## Sulfite reductase [NADPH] subunit beta (sir1), Schizosaccharomyces pombe

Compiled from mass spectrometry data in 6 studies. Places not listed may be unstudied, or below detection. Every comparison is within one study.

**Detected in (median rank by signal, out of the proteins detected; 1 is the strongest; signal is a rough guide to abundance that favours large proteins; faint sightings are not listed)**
  cultured cells; rank 130 of 1800 (4 studies, 28 to 230)

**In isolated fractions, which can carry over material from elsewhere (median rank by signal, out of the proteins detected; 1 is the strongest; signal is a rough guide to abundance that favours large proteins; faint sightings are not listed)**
  cultured cells, culture medium; rank 480 of 2800 (1 study)

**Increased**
  culture medium of Schizosaccharomyces pombe cells grown in defined synthetic medium for 12 h | phosphate starvation for 12 h vs phosphate-replete medium | 2-fold (n=3)

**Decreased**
  Schizosaccharomyces pombe whole-cell lysates | phosphate-free medium for 4 h vs before starvation | 1.3-fold
  Schizosaccharomyces pombe whole-cell lysates | phosphate-free medium for 8 h vs before starvation | 1.7-fold
  Schizosaccharomyces pombe whole-cell lysates | phosphate-free medium for 12 h vs before starvation | 1.8-fold
  Schizosaccharomyces pombe whole-cell lysates | phosphate-free medium for 24 h vs before starvation | 2.3-fold